# Homo sapiens Phospholipid-transporting ATPase IG (ATP11C) [Q8NB49] (entries 1 to 212 of 424)

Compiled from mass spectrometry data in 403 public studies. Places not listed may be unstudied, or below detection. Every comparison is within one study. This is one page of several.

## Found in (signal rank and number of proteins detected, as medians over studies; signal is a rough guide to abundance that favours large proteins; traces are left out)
* brain organoids (Homo sapiens with Oropouche virus): no. 1000 of 5200 (1 study)
* Ewing sarcoma cells: no. 1300 of 7300 (1 study)
* valve interstitial cells: no. 1400 of 7600 (1 study)
* hepatocyte spheroids: no. 1000 of 3200 (1 study)
* NCI-H929 cells: no. 1800 of 8500 (1 study)
* HFFF-TERT fibroblasts (Homo sapiens with human cytomegalovirus): no. 1500 of 5800 (1 study)
* Kasumi-1 cells: no. 1400 of 4500 (1 study)
* A673 cells: no. 1600 of 5900 (2 studies, 630 to 2600)
* SEM cells: no. 1900 of 8100 (1 study)
* JJN-3 cells: no. 2000 of 8400 (1 study)
* blood: no. 1300 of 3400 (1 study)
* proximal tubular epithelial cells: no. 1800 of 6400 (1 study)
* Ewing sarcoma xenograft tumors (Homo sapiens with Mus musculus): no. 1700 of 5600 (1 study)
* HCCLM3 cells: no. 1900 of 5800 (1 study)
* infected red blood cells (Plasmodium falciparum with Homo sapiens): no. 1100 of 1900 (1 study)
* iPSC-derived astrocytes: no. 2100 of 6800 (3 studies, 1400 to 4600)
* fibroblasts (Homo sapiens with Human betaherpesvirus 5): no. 2200 of 6900 (1 study)
* TIG-3 cells: no. 2200 of 6700 (1 study)
* BT-549 cells: no. 2300 of 7200 (2 studies, 1800 to 2800)
* KBM-7 cells: no. 2400 of 7500 (1 study)
* pleura: no. 2000 of 5500 (1 study)
* Mast97 cells: no. 2600 of 8700 (1 study)
* NALM-6 cells: no. 2500 of 8100 (1 study)
* SK-MEL-2 cells: no. 2300 of 6600 (1 study)
* embryonic stem cells: no. 2400 of 7200 (5 studies, 1200 to 4800)
* MAST109 cells: no. 2700 of 8700 (1 study)
* U251 cells: no. 2100 of 5400 (3 studies, 1600 to 3500)
* HAP1 cells: no. 2400 of 7100 (11 studies, middle half 2000 to 2900)
* NB1 cells: no. 2700 of 8300 (2 studies, 1300 to 4000)
* A549 cells (Homo sapiens with Influenza A virus): no. 2800 of 8800 (2 studies, 2100 to 3600)
* SF188 cells: no. 1600 of 2800 (1 study)
* mesangial cells: no. 2500 of 6800 (1 study)
* HFFF2 cells: no. 2500 of 6700 (1 study)
* KCNR cells: no. 2900 of 8700 (1 study)
* liver: no. 2200 of 5000 (12 studies, middle half 2100 to 2800)
* dermal microvascular endothelial cells: no. 2500 of 6500 (1 study)
* renal proximal tubular epithelial cells: no. 2700 of 7500 (1 study)
* cultured breast cell line: no. 2600 of 6900 (1 study)
* primary hepatocytes: no. 2300 of 5400 (2 studies, 2000 to 2600)
* HFFF-TERT fibroblasts (Homo sapiens with Vaccinia virus): no. 2700 of 6900 (2 studies, 2200 to 3100)
* Flp-In 293 cells: no. 2800 of 7700 (1 study)
* Hs 578T cells: no. 2400 of 5800 (1 study)
* coronary artery smooth muscle cells: no. 2000 of 4000 (1 study)
* BT-20 cells: no. 2900 of 8100 (1 study)
* renal proximal tubular epithelial cells (Homo sapiens with BK polyomavirus): no. 2800 of 7500 (1 study)
* COR-L24 cells: no. 3000 of 8500 (1 study)
* GSC456 glioblastoma stem cells: no. 2800 of 7000 (1 study)
* hepatocytes: no. 2200 of 4500 (5 studies, 1600 to 3100)
* kidney tubular epithelial cells: no. 3200 of 9200 (1 study)
* mature monocyte-derived dendritic cells (Homo sapiens with human herpesvirus 1): no. 2100 of 3800 (1 study)
* MM.1S cells: no. 3100 of 8300 (1 study)
* MEL202 R625G-DEG cells: no. 3000 of 7900 (1 study)
* osteoblasts: no. 2900 of 7100 (1 study)
* liver spheroids: no. 2600 of 5900 (1 study)
* hepatic stellate cells: no. 2800 of 6400 (1 study)
* HFFF-TERT fibroblasts: no. 2900 of 6900 (2 studies, 2400 to 3400)
* T2 cells: no. 2400 of 4700 (1 study)
* U937 cells: no. 2700 of 5800 (2 studies, 1600 to 3800)
* PEO1 cells: no. 2800 of 6300 (1 study)
* cancer-associated fibroblasts: no. 2900 of 6700 (2 studies, 2700 to 3100)
* MRC-5 cells: no. 2100 of 3500 (1 study)
* BE(2)-C cells: no. 2600 of 5400 (2 studies, 2000 to 3200)
* RC-K8 cells: no. 3200 of 7800 (1 study)
* LX-2 cells: no. 3000 of 7300 (2 studies, 2500 to 3600)
* iPSC-derived retinal pigment epithelium: no. 3100 of 7600 (1 study)
* D283 Med cells: no. 3500 of 9600 (1 study)
* OV231 cells: no. 3100 of 7200 (1 study)
* bladder cancer cell lines: no. 2500 of 4900 (1 study)
* SH-SY5Y cells: no. 3300 of 8400 (9 studies, middle half 2600 to 4100)
* blood platelets: no. 2300 of 4100 (1 study)
* endothelial cells: no. 2400 of 4300 (1 study)
* cerebral organoids: no. 2900 of 6100 (5 studies, 1300 to 3600)
* HEK293 Flp-In cells: no. 3400 of 8400 (1 study)
* thoracic aorta: no. 3000 of 6800 (1 study)
* skeletal muscle myotubes: no. 2100 of 3300 (1 study)
* 1BR3-hTERT cells: no. 3200 of 7400 (1 study)
* iPSC-derived cardiomyocyte differentiation culture: no. 2500 of 4400 (1 study)
* naive pluripotent stem cells: no. 2400 of 4300 (1 study)
* 2-cell embryo: no. 2900 of 6100 (1 study)
* temporal artery: no. 2400 of 4200 (1 study)
* hESC-derived organoids: no. 3200 of 7200 (1 study)
* HEK293T cells (Homo sapiens with Severe acute respiratory syndrome coronavirus 2): no. 2700 of 5200 (1 study)
* HMy2.C1R cells: no. 3300 of 7700 (1 study)
* NCI-H1975 cells: no. 3400 of 7900 (1 study)
* cultured adipocytes: no. 3000 of 6000 (1 study)
* osteosarcoma cells: no. 3200 of 7100 (1 study)
* TT cells: no. 3500 of 8100 (1 study)
* NCI-H660 cells: no. 3700 of 9500 (1 study)
* hTERT RPE-1 cells: no. 3400 of 7800 (2 studies, 2700 to 4200)
* blastocyst: no. 3000 of 5800 (1 study)
* monocyte-derived mature dendritic cells (Homo sapiens with Human alphaherpesvirus 2): no. 2400 of 3900 (1 study)
* induced neurons: no. 3400 of 7600 (3 studies, 2700 to 4300)
* foreskin fibroblasts: no. 3300 of 7200 (1 study)
* SW480 cells: no. 3400 of 7400 (6 studies, 2000 to 5000)
* hepatocyte-like cells: no. 2200 of 3300 (1 study)
* ARPE-19 cells: no. 3200 of 6600 (2 studies)
* meibomian gland carcinoma cells: no. 2400 of 3800 (1 study)
* EA.hy926 cells: no. 3500 of 7900 (2 studies, 2600 to 4400)
* monocyte-derived mature dendritic cells (Homo sapiens with Human alphaherpesvirus 1): no. 2500 of 3900 (1 study)
* N/TERT-1 keratinocytes: no. 3300 of 6900 (1 study)
* SUM159PT cells: no. 3400 of 7200 (1 study)
* LM2 cells: no. 3400 of 7400 (1 study)
* PNT1A cells: no. 2900 of 5300 (1 study)
* SNU-C5 cells (Homo sapiens with Escherichia coli): no. 3800 of 9100 (1 study)
* HEK293T cells: no. 3200 of 6300 (21 studies, middle half 2600 to 3700)
* germinal vesicle oocytes: no. 3100 of 6000 (1 study)
* bone marrow stromal stem cells: no. 2500 of 3700 (1 study)
* T-REx-293 cells: no. 3400 of 7100 (2 studies, 3000 to 3800)
* Flp-In T-REx 293 cells: no. 3700 of 8300 (1 study)
* iPSC-derived neurons: no. 3500 of 7400 (4 studies, 2100 to 5700)
* CD34+ bone marrow cells: no. 2600 of 4100 (1 study)
* iPSC-derived neuronal cells: no. 3600 of 7600 (1 study)
* EOL-1 cells: no. 3100 of 5900 (1 study)
* SNU-C5 cells: no. 3600 of 8000 (1 study)
* K562 cells: no. 3400 of 6900 (11 studies, middle half 2600 to 3600)
* T-ALL cells: no. 3500 of 7500 (1 study)
* synovial fibroblasts: no. 3200 of 6000 (1 study)
* iPSC-derived dopaminergic neurons: no. 3900 of 8800 (1 study)
* liver sinusoidal endothelial cells: no. 3400 of 6800 (1 study)
* iPSC-derived microglia: no. 2900 of 4800 (2 studies, 1400 to 4300)
* AML blasts: no. 3000 of 5000 (1 study)
* dermal fibroblasts: no. 3200 of 5900 (5 studies, 2600 to 4300)
* stem cell-derived cerebral organoids: no. 3100 of 5600 (1 study)
* bone marrow mesenchymal stromal cells: no. 2900 of 4800 (2 studies, 2200 to 3700)
* iPSC-derived endothelial cells: no. 3400 of 6700 (1 study)
* cholangiocytes: no. 3700 of 7500 (1 study)
* THP-1 macrophages (Homo sapiens with Vaccinia virus): no. 3600 of 7200 (1 study)
* SW620 cells: no. 3600 of 7300 (2 studies, 2600 to 4700)
* HT-1080 cells: no. 3900 of 8500 (2 studies, 3300 to 4600)
* pericytes: no. 3400 of 6500 (1 study)
* RKO cells: no. 3600 of 7100 (4 studies, 3600 to 4600)
* RH36 cells: no. 2800 of 4300 (1 study)
* RS4;11 cells: no. 3300 of 5800 (1 study)
* KYSE-270 cells: no. 3900 of 8300 (1 study)
* HFFF-TERT fibroblasts (Homo sapiens with Human betaherpesvirus 5): no. 3600 of 7000 (2 studies, 2800 to 4400)
* urothelial cells: no. 3700 of 7500 (1 study)
* mesenchymal stem cells: no. 3700 of 7200 (2 studies, 3200 to 4100)
* mature monocyte-derived dendritic cells (Homo sapiens with human herpesvirus 2): no. 2700 of 3800 (1 study)
* HEK293 cells: no. 3700 of 7200 (23 studies, middle half 3400 to 4400)
* lentoid bodies: no. 4100 of 8700 (1 study)
* urothelial cells (Homo sapiens with BK polyomavirus): no. 3800 of 7500 (1 study)
* fibroblasts: no. 3800 of 7300 (3 studies, 1900 to 3800)
* PANC-1 cells: no. 3600 of 6600 (3 studies, 3400 to 5100)
* liver endothelial cells: no. 4000 of 8400 (1 study)
* THP-1 macrophages: no. 3700 of 7100 (1 study)
* fibroblasts (Homo sapiens with Murine respirovirus): no. 3800 of 7300 (1 study)
* trophectoderm-like cells: no. 4100 of 8600 (1 study)
* HFF-1 cells (Homo sapiens with Human betaherpesvirus 5): no. 3100 of 5100 (1 study)
* MCF-7 cells: no. 3800 of 7400 (11 studies, middle half 3300 to 4700)
* retinal pigment epithelium: no. 3700 of 7100 (1 study)
* HFF-1 cells: no. 3800 of 7200 (2 studies, 2600 to 4900)
* induced pluripotent stem cells: no. 3900 of 7700 (10 studies, middle half 3600 to 4400)
* HaCaT cells (Homo sapiens with Human alphaherpesvirus 1): no. 3400 of 5800 (1 study)
* 1321N1 cells: no. 4600 of 11000 (1 study)
* A-498 cells: no. 3800 of 7400 (1 study)
* pericytes (Homo sapiens with Severe acute respiratory syndrome coronavirus 2): no. 3600 of 6500 (1 study)
* LNCaP cells: no. 3900 of 7600 (2 studies, 3100 to 4600)
* cardiac endothelial cells: no. 4100 of 8400 (1 study)
* HFFF2 cells (Homo sapiens with Human betaherpesvirus 5): no. 3700 of 6800 (1 study)
* IMR-90 cells: no. 3900 of 7500 (1 study)
* A549 cells: no. 3800 of 6900 (11 studies, middle half 3200 to 4500)
* midbrain organoids: no. 3600 of 6300 (1 study)
* SW1990 cells: no. 3800 of 7000 (1 study)
* HCT116 cells: no. 4300 of 8700 (5 studies, 3800 to 6200)
* PC-3 cells: no. 3900 of 7200 (6 studies, 2200 to 5000)
* Merkel cell carcinoma xenograft tumor (Homo sapiens with Mus musculus): no. 4800 of 11000 (1 study)
* Huh7 xenograft tumor (Homo sapiens with Mus musculus): no. 3100 of 4400 (1 study)
* pericytes (Homo sapiens with Human immunodeficiency virus 1 with Severe acute respiratory syndrome coronavirus 2): no. 3700 of 6500 (1 study)
* PSN1 cells: no. 4400 of 8900 (1 study)
* VCaP cells: no. 3900 of 7100 (1 study)
* synovial membrane: no. 3900 of 7000 (1 study)
* Jurkat cells: no. 4000 of 7300 (6 studies, 2900 to 5200)
* astrocytes (Homo sapiens with Human immunodeficiency virus 1 with Severe acute respiratory syndrome coronavirus 2): no. 3500 of 5600 (1 study)
* OCI-AML5 cells: no. 3600 of 5900 (1 study)
* astrocytes: no. 3500 of 5600 (1 study)
* kidney tubulointerstitium: no. 3900 of 6800 (1 study)
* kidney: no. 3800 of 6400 (1 study)
* MCF10A cells: no. 3900 of 6800 (4 studies, 3400 to 5300)
* placenta barrier model: no. 4000 of 7000 (1 study)
* gingival fibroblasts (Homo sapiens with Human alphaherpesvirus 1): no. 3400 of 5200 (1 study)
* induced hepatocytes: no. 3600 of 5900 (1 study)
* UT-7 cells: no. 3600 of 5900 (1 study)
* TEX cells: no. 3900 of 6800 (1 study)
* astrocytes (Homo sapiens with Severe acute respiratory syndrome coronavirus 2): no. 3600 of 5600 (1 study)
* NB4 cells: no. 3700 of 6000 (1 study)
* SK-N-SH cells (Homo sapiens with Severe acute respiratory syndrome coronavirus 2): no. 3200 of 4600 (1 study)
* HUVEC: no. 4400 of 8500 (3 studies, 3200 to 4900)
* HaCaT cells: no. 4200 of 7700 (2 studies, 3300 to 5100)
* MDA-MB-231 cells: no. 4100 of 7300 (6 studies, 3400 to 6000)
* OCI-Ly1 cells: no. 4300 of 7900 (1 study)
* MCF7 and T47D cells: no. 4100 of 7400 (1 study)
* embryoid bodies: no. 4100 of 7200 (1 study)
* OVCAR-3 cells: no. 4500 of 8700 (2 studies, 3300 to 5800)
* H4 cells: no. 3500 of 5100 (1 study)
* MOLT-4 cells: no. 3800 of 6100 (1 study)
* pancreatic cancer cells: no. 3800 of 5900 (2 studies, 2800 to 4700)
* SK-N-BE(2) cells: no. 4300 of 7600 (1 study)
* U2OS cells: no. 4400 of 8000 (5 studies, 3800 to 6100)
* SaOS-2 cells: no. 4100 of 7000 (1 study)
* endothelial colony forming cells: no. 4500 of 8300 (1 study)
* glioma stem cells: no. 4600 of 8500 (2 studies, 4200 to 4900)
* OPM-2 cells: no. 4500 of 8100 (1 study)
* OECM-1 cells: no. 4000 of 6700 (1 study)
* bone marrow mesenchymal stem cells: no. 4200 of 7100 (1 study)
* giant cell tumor of bone cells: no. 4200 of 7000 (1 study)
* gastric cancer cell lines: no. 4300 of 7500 (1 study)
* SK-MEL-28 cells: no. 5200 of 11000 (1 study)
* pancreatic tumor: no. 4400 of 7600 (1 study)
* aortic endothelial cells: no. 4700 of 8600 (1 study)
* K029A cells: no. 4000 of 6300 (1 study)
* H460 cells: no. 4100 of 6500 (1 study)
* iPSC-derived astrocytes (Homo sapiens with JC polyomavirus): no. 4400 of 7600 (1 study)